## Aedes aegypti 5579109 (Dynamin-like 120 kDa protein, mitochondrial)

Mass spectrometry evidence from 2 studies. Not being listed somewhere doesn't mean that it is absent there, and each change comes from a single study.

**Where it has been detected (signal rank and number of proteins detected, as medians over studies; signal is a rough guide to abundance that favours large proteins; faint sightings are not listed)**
- testis (Aedes aegypti with Wolbachia pipientis): #440 of 2400 (1 study)
- Aag-2 cells: #980 of 1400 (1 study)

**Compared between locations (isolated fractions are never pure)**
- early embryo vs testis — Aedes aegypti — 14× lower (n=3)